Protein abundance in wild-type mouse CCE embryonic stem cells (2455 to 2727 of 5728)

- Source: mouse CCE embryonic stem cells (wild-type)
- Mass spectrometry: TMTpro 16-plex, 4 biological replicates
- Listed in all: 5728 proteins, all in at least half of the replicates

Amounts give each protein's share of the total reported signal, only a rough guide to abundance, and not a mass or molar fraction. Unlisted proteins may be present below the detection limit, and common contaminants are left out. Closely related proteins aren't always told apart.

Pik3c3 [Q6PF93]: 34 ppm; Mrpl45 [Q9D0Q7]: 34 ppm; Spint1 [Q9R097]: 33 ppm; Kras [P32883]: 33 ppm; Tkfc [Q8VC30]: 33 ppm; Txlng [Q8BHN1]: 33 ppm; Cttnbp2nl [Q99LJ0]: 33 ppm; Mrpl9 [Q99N94]: 33 ppm; Ephb2 [P54763]: 33 ppm; Ahsa2 [Q8N9S3]: 33 ppm; Rbpms [Q9WVB0]: 33 ppm; P4ha1 [Q60715]: 33 ppm; Atm [Q62388]: 33 ppm; Exosc2 [Q8VBV3]: 33 ppm; Bcas3 [Q8CCN5]: 33 ppm; Map2k3 [O09110]: 33 ppm; Nubp1 [Q9R060]: 33 ppm; Tipin [Q91WA1]: 33 ppm; Acad11 [Q80XL6]: 33 ppm; Plxnb2 [B2RXS4]: 33 ppm; Nf2 [P46662]: 33 ppm; Hmgb3 [O54879]: 33 ppm; Mfn1 [Q811U4]: 33 ppm; Cpox [P36552]: 33 ppm; Osbp [Q3B7Z2]: 33 ppm; Pakap [O54931]: 33 ppm; Smtn [Q921U8]: 33 ppm; Rab23 [P35288]: 32 ppm.
Nop58 [Q6DFW4]: 32 ppm; Abcd3 [P55096]: 32 ppm; Mkrn1 [Q9QXP6]: 32 ppm; Chmp2b [Q8BJF9]: 32 ppm; Ndufa6 [Q9CQZ5]: 32 ppm; Drap1 [Q9D6N5]: 32 ppm; Ak3 [Q9WTP7]: 32 ppm; Nck1 [Q99M51]: 32 ppm; Epb41 [P48193]: 32 ppm; Ncor1 [Q60974]: 32 ppm; Nfkb1 [P25799]: 32 ppm; Nmt2 [O70311]: 32 ppm; Usp8 [Q80U87]: 32 ppm; Ndufs8 [Q8K3J1]: 32 ppm; Ttc4 [Q8R3H9]: 32 ppm; Mdc1 [Q5PSV9]: 32 ppm; Eea1 [Q8BL66]: 32 ppm; Pecr [Q99MZ7]: 32 ppm; Pgrmc2 [Q80UU9]: 32 ppm; Fip1l1 [Q9D824]: 32 ppm; Setd3 [Q91WC0]: 32 ppm; Nuf2 [Q99P69]: 32 ppm; Anapc5 [Q8BTZ4]: 32 ppm; Hccs [P53702]: 32 ppm; Fbxo30 [Q8BJL1]: 32 ppm; Chmp1b1 [Q99LU0]: 32 ppm; Gle1 [Q8R322]: 32 ppm; Col18a1 [P39061]: 32 ppm.
Ccdc51 [Q3URS9]: 32 ppm; Gipc1 [Q9Z0G0]: 32 ppm; Arfgap1 [Q9EPJ9]: 31 ppm; Lypla1 [P97823]: 31 ppm; Sbno1 [Q689Z5]: 31 ppm; Zmat2 [Q9CPW7]: 31 ppm; Hook1 [Q8BIL5]: 31 ppm; Sos1 [Q62245]: 31 ppm; Tfeb [Q9R210]: 31 ppm; Ube2r2 [Q6ZWZ2]: 31 ppm; Unc119 [Q9Z2R6]: 31 ppm; Vkorc1l1 [Q6TEK5]: 31 ppm; Ppp1r8 [Q8R3G1]: 31 ppm; Jam2 [Q9JI59]: 31 ppm; Parva [Q9EPC1]: 31 ppm; Ppm1f [Q8CGA0]: 31 ppm; Slc7a6os [Q7TPE5]: 31 ppm; Rpe [Q8VEE0]: 31 ppm; Polr2c [P97760]: 31 ppm; Polr1h [Q791N7]: 31 ppm; Bin2 [D3Z6Q9]: 31 ppm; Clp1 [Q99LI9]: 31 ppm; Ipo8 [Q7TMY7]: 31 ppm; Gtf3c5 [Q8R2T8]: 31 ppm; Glrx [Q9QUH0]: 31 ppm; Icam1 [P13597]: 31 ppm; Exoc8 [Q6PGF7]: 31 ppm; Hgh1 [Q8C3I8]: 31 ppm.
Epb41l1 [Q9Z2H5]: 31 ppm; Snupn [Q80W37]: 31 ppm; Nqo2 [Q9JI75]: 31 ppm; Zc3h4 [Q6ZPZ3]: 31 ppm; Ranbp9 [P69566]: 31 ppm; Taf9 [Q8VI33]: 31 ppm; Mrpl24 [Q9CQ06]: 31 ppm; Gpx7 [Q99LJ6]: 31 ppm; Capn1 [O35350]: 31 ppm; Sars2 [Q9JJL8]: 31 ppm; Etfdh [Q921G7]: 30 ppm; Tcea3 [P23881]: 30 ppm; Ina [P46660]: 30 ppm; Ndufaf2 [Q59J78]: 30 ppm; Dctd [Q8K2D6]: 30 ppm; Ccdc22 [Q9JIG7]: 30 ppm; Dnajc3 [Q91YW3]: 30 ppm; Cfap36 [Q8C6E0]: 30 ppm; Saal1 [Q9D2C2]: 30 ppm; Zmym4 [A2A791]: 30 ppm; Cbl [P22682]: 30 ppm; Wdr59 [Q8C0M0]: 30 ppm; Ugp2 [Q91ZJ5]: 30 ppm; Ptpn12 [P35831]: 30 ppm; Acot1 [O55137]: 30 ppm; Cmas [Q99KK2]: 30 ppm; Zfp120 [Q8BZW4]: 30 ppm; Knop1 [Q9Z2Q2]: 30 ppm.
Ppic [P30412]: 30 ppm; Dynll2 [Q9D0M5]: 30 ppm; Gpn1 [Q8VCE2]: 30 ppm; Arl14ep [Q8BIX3]: 30 ppm; Hmgn2 [P09602]: 30 ppm; Scyl2 [Q8CFE4]: 30 ppm; Paxip1 [Q6NZQ4]: 30 ppm; Kdm5b [Q80Y84]: 30 ppm; RtcA [Q9D7H3]: 30 ppm; Vti1b [O88384]: 30 ppm; Fhl3 [Q9R059]: 30 ppm; Cog4 [Q8R1U1]: 30 ppm; Tsg101 [Q61187]: 30 ppm; Aven [Q9D9K3]: 30 ppm; Znf622 [Q91VY9]: 30 ppm; Nfkb2 [Q9WTK5]: 30 ppm; Dctn6 [Q9WUB4]: 30 ppm; Cmtr1 [Q9DBC3]: 30 ppm; Znf182 [Q6P560]: 30 ppm; Hpf1 [Q8CFE2]: 30 ppm; Ctsz [Q9WUU7]: 29 ppm; Mapkapk2 [P49138]: 29 ppm; Dnttip2 [Q8R2M2]: 29 ppm; Ssr4 [Q62186]: 29 ppm; Pcyt1a [P49586]: 29 ppm; Armh3 [Q6PD19]: 29 ppm; Usp16 [Q99LG0]: 29 ppm; Pdcd5 [P56812]: 29 ppm.
C3 [P01027]: 29 ppm; Vps45 [P97390]: 29 ppm; Pigt [Q8BXQ2]: 29 ppm; Fis1 [Q9CQ92]: 29 ppm; Taok1 [Q5F2E8]: 29 ppm; Naa30 [Q8CES0]: 29 ppm; Ap3m1 [Q9JKC8]: 29 ppm; Mettl13 [Q91YR5]: 29 ppm; Dnajc17 [Q91WT4]: 29 ppm; Ric8b [Q80XE1]: 29 ppm; Ppme1 [Q8BVQ5]: 29 ppm; Armc6 [Q8BNU0]: 29 ppm; Engase [Q8BX80]: 29 ppm; Qprt [Q91X91]: 29 ppm; Cdk5rap2 [Q8K389]: 29 ppm; Flad1 [Q8R123]: 29 ppm; Zc3hav1 [Q3UPF5]: 29 ppm; Fdx1 [P46656]: 29 ppm; Cstf2t [Q8C7E9]: 29 ppm; Sacm1l [Q9EP69]: 29 ppm; Nfyc [P70353]: 29 ppm; Mlh1 [Q9JK91]: 29 ppm; Brox [Q8K2Q7]: 29 ppm; Map2k6 [P70236]: 29 ppm; Vps33b [P59016]: 29 ppm; Stx12 [Q9ER00]: 28 ppm; Ddx50 [Q99MJ9]: 28 ppm; Arih2 [Q9Z1K6]: 28 ppm.
Kin [Q8K339]: 28 ppm; Mob4 [Q6PEB6]: 28 ppm; Dpp4 [P28843]: 28 ppm; Chchd2 [Q9D1L0]: 28 ppm; Uck1 [P52623]: 28 ppm; Sdhc [Q9CZB0]: 28 ppm; Spryd4 [Q91WK1]: 28 ppm; Ddx24 [Q9ESV0]: 28 ppm; Casc3 [Q8K3W3]: 28 ppm; Vps35l [Q8BWQ6]: 28 ppm; Mrpl12 [Q9DB15]: 28 ppm; Cpsf7 [Q8BTV2]: 28 ppm; Dctn5 [Q9QZB9]: 28 ppm; Acadvl [P50544]: 28 ppm; Tbl3 [Q8C4J7]: 28 ppm; Mtch1 [Q791T5]: 28 ppm; Mtmr9 [Q9Z2D0]: 28 ppm; Nsdhl [Q9R1J0]: 28 ppm; Sptlc1 [O35704]: 28 ppm; Gnaq [P21279]: 28 ppm; Cwf19l1 [Q8CI33]: 28 ppm; Rnaseh2a [Q9CWY8]: 28 ppm; Stxbp2 [Q64324]: 28 ppm; Mnat1 [P51949]: 28 ppm; Pias4 [Q9JM05]: 28 ppm; Itch [Q8C863]: 28 ppm; Cetn3 [O35648]: 28 ppm; Csnk1a1 [Q8BK63]: 28 ppm.
Nipsnap3b [Q9CQE1]: 28 ppm; Trmt1l [A2RSY6]: 28 ppm; Arxes1 [C0HK79]: 28 ppm; Gins2 [Q9D600]: 28 ppm; Rngtt [O55236]: 28 ppm; Dnajb12 [Q9QYI4]: 28 ppm; Bcar1 [Q61140]: 28 ppm; Plxna1 [P70206]: 28 ppm; Ubxn6 [Q99PL6]: 27 ppm; Klc2 [O88448]: 27 ppm; Washc4 [Q3UMB9]: 27 ppm; Dhodh [O35435]: 27 ppm; Fpgs [P48760]: 27 ppm; Acbd3 [Q8BMP6]: 27 ppm; Pik3r4 [Q8VD65]: 27 ppm; Pex14 [Q9R0A0]: 27 ppm; Nsmce3 [Q9CPR8]: 27 ppm; Sgpl1 [Q8R0X7]: 27 ppm; Ube2q1 [Q7TSS2]: 27 ppm; Gfus [P23591]: 27 ppm; Stau1 [Q9Z108]: 27 ppm; Kdelr3 [Q8R1L4]: 27 ppm; Cdc123 [Q8CII2]: 27 ppm; Lpcat1 [Q3TFD2]: 27 ppm; Mcl1 [P97287]: 27 ppm; Slc16a3 [P57787]: 27 ppm; Mccc1 [Q99MR8]: 27 ppm; Dennd4c [A6H8H2]: 27 ppm.
Kif20b [Q80WE4]: 27 ppm; Mrpl21 [Q9D1N9]: 27 ppm; Rexo2 [Q9D8S4]: 27 ppm; Parg [O88622]: 27 ppm; Ndrg3 [Q9QYF9]: 27 ppm; Ddx49 [Q4FZF3]: 27 ppm; Rer1 [Q9CQU3]: 27 ppm; Osbpl1a [Q91XL9]: 27 ppm; Virma [A2AIV2]: 27 ppm; Ndufa8 [Q9DCJ5]: 27 ppm; Eras [Q7TN89]: 27 ppm; Pcyt2 [Q922E4]: 27 ppm; Splicing factor C9orf78 homolog (Q3TQI7): 27 ppm; Ndufs4 [Q9CXZ1]: 27 ppm; Mrps34 [Q9JIK9]: 27 ppm; Hpdl [Q8K248]: 27 ppm; Fzd8 [Q61091]: 27 ppm; Orc4 [O88708]: 27 ppm; Slc44a2 [Q8BY89]: 27 ppm; Tcf25 [Q8R3L2]: 27 ppm; Mrpl49 [Q9CQ40]: 27 ppm; Rhog [P84096]: 27 ppm; Mrpl46 [Q9EQI8]: 27 ppm; Emc7 [Q9EP72]: 27 ppm; Spta1 [P08032]: 27 ppm; Prmt7 [Q922X9]: 26 ppm; Smc6 [Q924W5]: 26 ppm; Chaf1a [Q9QWF0]: 26 ppm.
Ep400 [Q8CHI8]: 26 ppm; Trappc11 [B2RXC1]: 26 ppm; Emc2 [Q9CRD2]: 26 ppm; Ints5 [Q8CHT3]: 26 ppm; Flii [Q9JJ28]: 26 ppm; Ccz1 [Q8C1Y8]: 26 ppm; Mnd1 [Q8K396]: 26 ppm; Prkaa1 [Q5EG47]: 26 ppm; Hax1 [O35387]: 26 ppm; Usp28 [Q5I043]: 26 ppm; Ccnh [Q61458]: 26 ppm; Pole2 [O54956]: 26 ppm; Mtr [A6H5Y3]: 26 ppm; Mrfap1 [Q9CQL7]: 26 ppm; Dhrs4 [Q99LB2]: 26 ppm; Wdr70 [Q3TWF6]: 26 ppm; Arl3 [Q9WUL7]: 26 ppm; Gng5 [Q80SZ7]: 26 ppm; Lsm6 [P62313]: 26 ppm; Ppie [Q9QZH3]: 26 ppm; Scp2 [P32020]: 26 ppm.